**Aedes aegypti 5577139 (Butyryl-CoA dehydrogenase)**

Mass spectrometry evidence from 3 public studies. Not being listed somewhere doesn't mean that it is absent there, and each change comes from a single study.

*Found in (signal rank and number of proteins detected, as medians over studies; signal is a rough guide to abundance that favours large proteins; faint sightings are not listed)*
testis (Aedes aegypti with Wolbachia pipientis): no. 510 of 2400 (1 study)
larva: no. 320 of 860 (1 study)
Aag-2 cells (Aedes aegypti with Chikungunya virus): no. 720 of 1300 (1 study)
Aag-2 cells: no. 780 of 1400 (1 study)

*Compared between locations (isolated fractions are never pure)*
early embryo vs testis, in Aedes aegypti: quantified only in testis (n=3)